Endogenous peptides in human blood plasma during an oral glucose tolerance test in people without gastric surgery

Blood plasma was collected from people who had not undergone gastric surgery while they took an oral glucose tolerance test, with all sampling times pooled here. Peptides were isolated by acetonitrile precipitation and solid-phase extraction without enzymatic digestion. The entries are therefore naturally circulating peptides and protein fragments rather than whole proteins. The study used these controls as the reference for patients after gastric surgery, whose gut hormone response to glucose is strongly altered.

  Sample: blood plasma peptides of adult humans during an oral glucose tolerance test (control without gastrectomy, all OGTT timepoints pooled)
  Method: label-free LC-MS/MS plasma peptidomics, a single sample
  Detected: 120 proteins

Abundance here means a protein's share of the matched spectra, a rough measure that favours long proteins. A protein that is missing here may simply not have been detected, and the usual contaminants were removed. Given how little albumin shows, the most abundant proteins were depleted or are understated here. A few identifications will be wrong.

| Rank | Gene name | Accession | Name | Abundance (ppm) |
| --- | --- | --- | --- | --- |
| 1 | ALB | P02768 | Albumin | 110000 |
| 2 | FGA | P02671 | Fibrinogen alpha chain | 89000 |
| 3 | APOC1 | P02654 | Apolipoprotein C-I | 82000 |
| 4 | AHSG | P02765 | Alpha-2-HS-glycoprotein | 73000 |
| 5 | C3 | P01024 | Complement C3 | 44000 |
| 6 | HAMP | P81172 | Hepcidin | 41000 |
| 7 | C4A/C4B | P0C0L4 | Complement C4-A | 33000 |
| 8 | FGB | P02675 | Fibrinogen beta chain | 32000 |
| 9 | SERPINA1 | P01009 | Alpha-1-antitrypsin | 21000 |
| 10 | APOC3 | P02656 | Apolipoprotein C-III | 14000 |
| 11 | VTN | P04004 | Vitronectin | 14000 |
| 12 | APOA1 | P02647 | Apolipoprotein A-I | 13000 |
| 13 | HPX | P02790 | Hemopexin | 13000 |
| 14 | TMSB4X | P62328 | Thymosin beta-4 | 12000 |
| 15 | SERPINF2 | P08697 | Alpha-2-antiplasmin | 11000 |
| 16 | TAGLN2 | P37802 | Transgelin-2 | 11000 |
| 17 | CAVIN2 | O95810 | Caveolae-associated protein 2 | 11000 |
| 18 | SRGN | P10124 | Serglycin | 9800 |
| 19 | SERPINA3 | P01011 | Alpha-1-antichymotrypsin | 9500 |
| 20 | PIGR | P01833 | Polymeric immunoglobulin receptor | 9500 |
| 21 | IGLV3-21 | P80748 | Immunoglobulin lambda variable 3-21 | 9400 |
| 22 | HP | P00738 | Haptoglobin | 9300 |
| 23 | TLN1 | Q9Y490 | Talin-1 | 9000 |
| 24 | HBA1 | P69905 | Hemoglobin subunit alpha | 8600 |
| 25 | ITM2B | Q9Y287 | Integral membrane protein 2B | 7800 |
| 26 | IGF2 | P01344 | Insulin-like growth factor 2 | 6500 |
| 27 | PDLIM1 | O00151 | PDZ and LIM domain protein 1 | 6400 |
| 28 | DEFB1 | P60022 | Beta-defensin 1 | 5900 |
| 29 | APOA2 | P02652 | Apolipoprotein A-II | 5400 |
| 30 | IGHG1 | A0A087WV47 | Ig gamma-1 chain C region | 5100 |
| 31 | CP | P00450 | Ceruloplasmin | 5100 |
| 32 | IGLV1-47/IGLV1-51/IGLV1-40/… | P01700 | Immunoglobulin lambda variable 1-47 | 4900 |
| 33 | HBB | P68871 | Hemoglobin subunit beta | 4900 |
| 34 | DEFA1 | P59665 | Neutrophil defensin 1 | 4800 |
| 35 | MFAP5 | F5GYX4 | Microfibrillar-associated protein 5 | 4500 |
| 36 | APOH | P02749 | Beta-2-glycoprotein 1 | 4400 |
| 37 | FGG | C9JEU5 | Fibrinogen gamma chain | 4300 |
| 38 | IGLC2 | P0DOY2 | Immunoglobulin lambda constant 2 | 4300 |
| 39 | GRN | P28799 | Progranulin | 4300 |
| 40 | HRG | P04196 | Histidine-rich glycoprotein | 4200 |
| 41 | AGT | P01019 | Angiotensinogen | 4200 |
| 42 | PGLYRP2 | Q96PD5 | N-acetylmuramoyl-L-alanine amidase | 3800 |
| 43 | TF | P02787 | Serotransferrin | 3500 |
| 44 | IGKC | P01834 | Immunoglobulin kappa constant | 3300 |
| 45 | FXYD1 | O00168 | Phospholemman | 3300 |
| 46 | BGLAP | P02818 | Osteocalcin | 3200 |
| 47 | INS | P01308 | Insulin | 3200 |
| 48 | CALD1 | Q05682 | Caldesmon | 3200 |
| 49 | MYH9 | P35579 | Myosin-9 | 2900 |
| 50 | POMC | P01189 | Pro-opiomelanocortin | 2700 |
| 51 | CHGA | P10645 | Chromogranin-A | 2700 |
| 52 | IGKV3-20 | P01619 | Immunoglobulin kappa variable 3-20 | 2600 |
| 53 | H1-4 | P10412 | Histone H1.4 | 2600 |
| 54 | COL1A1 | P02452 | Collagen alpha-1(I) chain | 2600 |
| 55 | KNG1 | P01042 | Kininogen-1 | 2500 |
| 56 | IGKV2D-28 | P01615 | Immunoglobulin kappa variable 2D-28 | 2500 |
| 57 | A2M | P01023 | Alpha-2-macroglobulin | 2500 |
| 58 | IGLV6-57 | P01721 | Immunoglobulin lambda variable 6-57 | 2500 |
| 59 | CTSB | P07858 | Cathepsin B | 2400 |
| 60 | IGKV2D-24/IGKV2-24 | A0A075B6R9 | Probable non-functional immunoglobulin kappa variable 2D-24 | 2100 |
| 61 | GKN1 | Q9NS71 | Gastrokine-1 | 2100 |
| 62 | TUBB4B | P68371 | Tubulin beta-4B chain | 2000 |
| 63 | LGALSL | Q3ZCW2 | Galectin-related protein | 2000 |
| 64 | MMP2 | P08253 | 72 kDa type IV collagenase | 2000 |
| 65 | CTTN | Q14247 | Src substrate cortactin | 1900 |
| 66 | IGKV1-17 | P01599 | Immunoglobulin kappa variable 1-17 | 1900 |
| 67 | F12 | P00748 | Coagulation factor XII | 1800 |
| 68 | FXYD2 | P54710 | Sodium/potassium-transporting ATPase subunit gamma | 1800 |
| 69 | APOL1 | B1AH95 | Apolipoprotein L1 | 1700 |
| 70 | IGLC3 | P0DOY3 | Immunoglobulin lambda constant 3 | 1500 |
| 71 | CLSTN1 | O94985 | Calsyntenin-1 | 1500 |
| 72 | VIM | P08670 | Vimentin | 1500 |
| 73 | MASP2 | O00187 | Mannan-binding lectin serine protease 2 | 1400 |
| 74 | CLU | P10909 | Clusterin | 1400 |
| 75 | ITM2C | Q9NQX7 | Integral membrane protein 2C | 1400 |
| 76 | IGKV2-30/IGKV2D-30 | P06310 | Immunoglobulin kappa variable 2-30 | 1400 |
| 77 | LOX | P28300 | Protein-lysine 6-oxidase | 1400 |
| 78 | APOC2 | P02655 | Apolipoprotein C-II | 1300 |
| 79 | LASP1 | Q14847 | LIM and SH3 domain protein 1 | 1200 |
| 80 | FXYD3 | Q14802 | FXYD domain-containing ion transport regulator 3 | 1200 |
| 81 | GRID2IP | C9J5F6 | Delphilin | 1200 |
| 82 | IGHV3-23 | P01764 | Immunoglobulin heavy variable 3-23 | 1100 |
| 83 | DDX17 | Q92841 | Probable ATP-dependent RNA helicase DDX17 | 1100 |
| 84 | H1-2 | P16403 | Histone H1.2 | 1100 |
| 85 | ITIH5 | Q86UX2 | Inter-alpha-trypsin inhibitor heavy chain H5 | 1100 |
| 86 | PDLIM7 | Q9NR12 | PDZ and LIM domain protein 7 | 1100 |
| 87 | TUBA1C | Q9BQE3 | Tubulin alpha-1C chain | 1100 |
| 88 | IGHV3-33/IGHV3-30 | P01772 | Immunoglobulin heavy variable 3-33 | 1100 |
| 89 | CFL1 | P23528 | Cofilin-1 | 970 |
| 90 | COL18A1 | P39060 | Collagen alpha-1(XVIII) chain | 970 |
| 91 | TTR | P02766 | Transthyretin | 970 |
| 92 | IGHV1-69/IGHV1-69D | P01742 | Immunoglobulin heavy variable 1-69 | 970 |
| 93 | QSOX1 | O00391 | Sulfhydryl oxidase 1 | 970 |
| 94 | CNN2 | Q99439 | Calponin-2 | 970 |
| 95 | TGFBI | Q15582 | Transforming growth factor-beta-induced protein ig-h3 | 970 |
| 96 | MEP1A | B7ZL91 | Metalloendopeptidase | 970 |
| 97 | ACTB | P60709 | Actin, cytoplasmic 1 | 970 |
| 98 | LTBP4 | Q8N2S1 | Latent-transforming growth factor beta-binding protein 4 | 860 |
| 99 | F2 | P00734 | Prothrombin | 860 |
| 100 | GC | P02774 | Vitamin D-binding protein | 750 |
| 101 | ANGPTL2 | Q9UKU9 | Angiopoietin-related protein 2 | 750 |
| 102 | IGLV2-11 | P01706 | Immunoglobulin lambda variable 2-11 | 640 |
| 103 | FXYD6-FXYD2 | A0A087WZ82 | Protein FXYD6-FXYD2 | 640 |
| 104 | MLN | P12872 | Promotilin | 640 |
| 105 | ADAMTS2 | O95450 | A disintegrin and metalloproteinase with thrombospondin motifs 2 | 640 |
| 106 | TUBA8 | Q9NY65 | Tubulin alpha-8 chain | 640 |
| 107 | GIP | P09681 | Gastric inhibitory polypeptide | 540 |
| 108 | JCHAIN | P01591 | Immunoglobulin J chain | 540 |
| 109 | ITIH2 | P19823 | Inter-alpha-trypsin inhibitor heavy chain H2 | 540 |
| 110 | DBNL | Q9UJU6 | Drebrin-like protein | 430 |
| 111 | TMOD3 | Q9NYL9 | Tropomodulin-3 | 430 |
| 112 | COL4A6 | A8MXH5 | Collagen alpha-6(IV) chain | 430 |
| 113 | DSG3 | P32926 | Desmoglein-3 | 430 |
| 114 | MAVS | Q7Z434 | Mitochondrial antiviral-signaling protein | 430 |
| 115 | GSN | P06396 | Gelsolin | 430 |
| 116 | LTBP2 | Q14767 | Latent-transforming growth factor beta-binding protein 2 | 430 |
| 117 | AMBP | P02760 | Protein AMBP | 320 |
| 118 | PPY | P01298 | Pancreatic polypeptide prohormone | 320 |
| 119 | OBSCN | Q5VST9 | Obscurin | 320 |
| 120 | SNCA | P37840 | Alpha-synuclein | 320 |

Fragments of abundant plasma proteins lead the list, notably albumin, fibrinogen alpha chain (the source of fibrinopeptide A), apolipoprotein C-I and fetuin-A. Several platelet-derived proteins also rank high, including thymosin beta-4, transgelin-2, serglycin and caveolae-associated protein 2, and these likely reflect platelet activation during blood collection and handling. The small liver-derived iron-regulating hormone hepcidin is among the most frequently detected peptides. Values are each protein's share of identified spectra, not absolute amounts.